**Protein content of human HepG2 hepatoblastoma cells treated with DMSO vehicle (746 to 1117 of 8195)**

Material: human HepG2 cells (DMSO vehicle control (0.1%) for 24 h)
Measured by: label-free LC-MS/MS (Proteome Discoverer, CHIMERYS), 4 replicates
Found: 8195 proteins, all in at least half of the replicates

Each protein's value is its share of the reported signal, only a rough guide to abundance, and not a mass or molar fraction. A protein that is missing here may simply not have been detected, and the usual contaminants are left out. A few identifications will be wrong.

Rank	Symbol	Share (%)
746	GARS1	0.025
747	ELP1	0.025
748	HNRNPUL1	0.025
749	WFS1	0.025
750	TBL2	0.025
751	ATP5PD	0.025
752	IDH3B	0.025
753	GAA	0.025
754	SLC25A6	0.025
755	CLPX	0.025
756	AGMAT	0.025
757	EIF3D	0.025
758	CTSA	0.025
759	NDUFV1	0.025
760	RNH1	0.025
761	MANF	0.025
762	SRSF6	0.025
763	UBA2	0.025
764	RELN	0.025
765	SRP68	0.025
766	DHCR7	0.025
767	MRPS27	0.025
768	MCM5	0.025
769	DAP3	0.025
770	CYP51A1	0.025
771	PDLIM1	0.025
772	PSMD12	0.025
773	NDUFA9	0.025
774	CXADR	0.025
775	SRSF11	0.025
776	GMPS	0.025
777	NOP9	0.025
778	MARCKS	0.025
779	GALNT2	0.025
780	LYAR	0.024
781	LTA4H	0.024
782	SLC38A2	0.024
783	DCTN1	0.024
784	CSNK2A1	0.024
785	TCERG1	0.024
786	PTPN1	0.024
787	EXOSC10	0.024
788	TSN	0.024
789	SEC63	0.024
790	HIBCH	0.024
791	MLEC	0.024
792	BZW1	0.024
793	NDUFA10	0.024
794	PPM1G	0.024
795	TPD52L2	0.024
796	TUBB4B	0.024
797	RRP1B	0.024
798	RPL21	0.024
799	ATP13A1	0.024
800	NUP107	0.024
801	BCLAF1	0.024
802	SRP9	0.024
803	NUP133	0.024
804	DDX47	0.024
805	MAN1A1	0.024
806	NCLN	0.023
807	MRPL37	0.023
808	MYO1C	0.023
809	DECR2	0.023
810	CHDH	0.023
811	AP1M1	0.023
812	ATP1B3	0.023
813	SAMM50	0.023
814	MSH6	0.023
815	RPS15	0.023
816	ITGAV	0.023
817	SLIRP	0.023
818	FNDC3B	0.023
819	UBTF	0.023
820	RPL38	0.023
821	WDR12	0.023
822	SCD	0.023
823	CEBPZ	0.023
824	TBRG4	0.023
825	NXF1	0.023
826	OGDH	0.023
827	PDCD6IP	0.023
828	LRRC47	0.023
829	MRPS22	0.023
830	USP5	0.023
831	SYMPK	0.023
832	SARDH	0.023
833	MAGOHB	0.023
834	PRMT5	0.023
835	OAT	0.023
836	IPO7	0.023
837	TMED10	0.023
838	HEXA	0.022
839	PYGL	0.022
840	MYO18A	0.022
841	TMEM43	0.022
842	BUB3	0.022
843	CTTN	0.022
844	GRSF1	0.022
845	ATP5F1D	0.022
846	NUP214	0.022
847	RFC1	0.022
848	CPNE1	0.022
849	PLIN3	0.022
850	PRPF40A	0.022
851	ACAD9	0.022
852	CALM3	0.022
853	AKAP1	0.022
854	SRP72	0.022
855	RAB10	0.022
856	PABPC4	0.022
857	LSS	0.022
858	ACAT2	0.022
859	MRPL15	0.021
860	FASTKD5	0.021
861	EIF3F	0.021
862	DTYMK	0.021
863	SART1	0.021
864	ATXN2L	0.021
865	STRAP	0.021
866	TRA2B	0.021
867	PPIF	0.021
868	PSMA7	0.021
869	ATP6V1A	0.021
870	TXNDC12	0.021
871	SERBP1	0.021
872	MRPL39	0.021
873	SUPT6H	0.021
874	A1CF	0.021
875	CLUH	0.021
876	HNRNPA1	0.021
877	PDXDC1	0.021
878	SUCLG1	0.021
879	SMARCA1	0.021
880	PCCA	0.021
881	ARF4	0.021
882	HMGB2	0.021
883	TARDBP	0.021
884	FEN1	0.021
885	FUBP3	0.021
886	YWHAG	0.021
887	SDHB	0.021
888	PPA1	0.021
889	CAPRIN1	0.021
890	SRP14	0.021
891	CES2	0.021
892	AGK	0.021
893	TRIP12	0.021
894	EIF3H	0.021
895	SEC11A	0.021
896	SEC24C	0.021
897	XPO5	0.021
898	PRXL2A	0.021
899	RAB14	0.02
900	CHERP	0.02
901	ANXA4	0.02
902	MGME1	0.02
903	ST13	0.02
904	CPD	0.02
905	SNU13	0.02
906	SARS2	0.02
907	AKR1A1	0.02
908	SAFB	0.02
909	ATXN10	0.02
910	FMO5	0.02
911	ABCE1	0.02
912	NDUFB10	0.02
913	PCCB	0.02
914	STT3B	0.02
915	SNRPD1	0.02
916	MRPL22	0.02
917	SEC61B	0.02
918	FSCN1	0.02
919	STAU1	0.02
920	SMARCA5	0.02
921	TMT1A	0.02
922	RPS24	0.02
923	ILVBL	0.02
924	HUWE1	0.02
925	HACL1	0.02
926	SRP54	0.02
927	ATP5ME	0.02
928	CPSF6	0.02
929	AP2M1	0.02
930	MAPRE1	0.02
931	MGST1	0.02
932	RBBP4	0.02
933	PDS5B	0.02
934	PFKL	0.02
935	ABHD10	0.02
936	SCRIB	0.02
937	GSTK1	0.02
938	TMED2	0.02
939	OTUB1	0.02
940	LIG3	0.019
941	TMED7	0.019
942	MACF1	0.019
943	MACROH2A2	0.019
944	ACOT9	0.019
945	TPP2	0.019
946	NSUN2	0.019
947	SLC25A10	0.019
948	LGALS3BP	0.019
949	AKR1B1	0.019
950	POLDIP2	0.019
951	SLC25A11	0.019
952	ITGA2	0.019
953	CEMIP2	0.019
954	ARHGAP18	0.019
955	EBNA1BP2	0.019
956	NUP160	0.019
957	FUBP1	0.019
958	NOLC1	0.019
959	HMGA1	0.019
960	RPL34	0.019
961	XXYLT1	0.019
962	AP1B1	0.019
963	DRG1	0.019
964	CPS1	0.019
965	TNPO1	0.019
966	PLXNB2	0.019
967	PFAS	0.019
968	PIPOX	0.019
969	PLIN2	0.019
970	GSPT1	0.019
971	TCOF1	0.019
972	PELP1	0.019
973	BOP1	0.019
974	NUDT21	0.019
975	DNAJC3	0.019
976	LIMA1	0.019
977	MRPS23	0.019
978	ITGA6	0.019
979	SNRPD3	0.019
980	FUS	0.019
981	NDUFA13	0.019
982	SMU1	0.019
983	GNAS	0.019
984	MRPL44	0.019
985	PYCR2	0.019
986	MSH2	0.019
987	EIF5	0.019
988	ARPC4	0.018
989	CAPN1	0.018
990	ZNF638	0.018
991	USP14	0.018
992	TMPO	0.018
993	APEH	0.018
994	ACAA1	0.018
995	AP1G1	0.018
996	GEMIN5	0.018
997	POLDIP3	0.018
998	PGM3	0.018
999	ESD	0.018
1000	TOP2B	0.018
1001	LAMP1	0.018
1002	SULT2A1	0.018
1003	SRSF2	0.018
1004	YWHAH	0.018
1005	TFB1M	0.018
1006	NOC2L	0.018
1007	LAD1	0.018
1008	SORT1	0.018
1009	CHCHD3	0.018
1010	TJP1	0.018
1011	NDUFA5	0.018
1012	PLS3	0.018
1013	FAT1	0.018
1014	ATAD3A	0.018
1015	ATAD2	0.018
1016	MRPL11	0.018
1017	NUP153	0.018
1018	APRT	0.018
1019	EIF3M	0.018
1020	THOC2	0.018
1021	MRPL24	0.018
1022	DPP3	0.018
1023	GLOD4	0.018
1024	YARS2	0.018
1025	PPIG	0.018
1026	MRPS5	0.018
1027	MRPS9	0.018
1028	NDUFC2	0.018
1029	HCFC1	0.017
1030	ESF1	0.017
1031	TBL3	0.017
1032	SPATS2L	0.017
1033	SNRNP40	0.017
1034	CSDE1	0.017
1035	CSNK2B	0.017
1036	SAE1	0.017
1037	UBR4	0.017
1038	USP10	0.017
1039	TM9SF2	0.017
1040	ACTBL2	0.017
1041	CRNKL1	0.017
1042	FKBP5	0.017
1043	P4HA2	0.017
1044	CAPZA2	0.017
1045	LARP1	0.017
1046	AIMP2	0.017
1047	CTNNBL1	0.017
1048	RBM17	0.017
1049	SPTLC1	0.017
1050	MRPL19	0.017
1051	MAOA	0.017
1052	NOL11	0.017
1053	MRPS7	0.017
1054	CFL2	0.017
1055	CPSF2	0.017
1056	STAT1	0.017
1057	USP39	0.017
1058	FDPS	0.017
1059	CSTF3	0.017
1060	RRS1	0.017
1061	FASTKD2	0.017
1062	CPSF3	0.017
1063	DNAJA1	0.017
1064	BYSL	0.017
1065	CBX3	0.017
1066	RTRAF	0.017
1067	TM9SF1	0.017
1068	SUGT1	0.017
1069	PKP2	0.017
1070	AASS	0.016
1071	MAOB	0.016
1072	PDHX	0.016
1073	G3BP2	0.016
1074	NIPSNAP1	0.016
1075	POLR2B	0.016
1076	RDX	0.016
1077	ACACA	0.016
1078	RCC2	0.016
1079	CPSF7	0.016
1080	NBAS	0.016
1081	PCYT2	0.016
1082	SDF4	0.016
1083	PACSIN2	0.016
1084	NHERF1	0.016
1085	VAPB	0.016
1086	AP3B1	0.016
1087	ATP2B1	0.016
1088	BRIX1	0.016
1089	ERAP1	0.016
1090	MRPL1	0.016
1091	HIBADH	0.016
1092	LGALS1	0.016
1093	STIM1	0.016
1094	CADM1	0.016
1095	WDR18	0.016
1096	ME2	0.016
1097	AP2A2	0.016
1098	PDS5A	0.016
1099	RPRD1B	0.016
1100	RBM12	0.016
1101	RPL28	0.016
1102	DARS2	0.016
1103	NAPA	0.016
1104	NCEH1	0.016
1105	UTP14A	0.016
1106	MRPL4	0.016
1107	HNRNPAB	0.016
1108	CDK5RAP3	0.016
1109	CNDP2	0.016
1110	HARS1	0.016
1111	GOLGA4	0.016
1112	FXR1	0.016
1113	FLOT1	0.016
1114	DNAJA3	0.016
1115	ASGR2	0.016
1116	NFS1	0.016
1117	ASCC3	0.016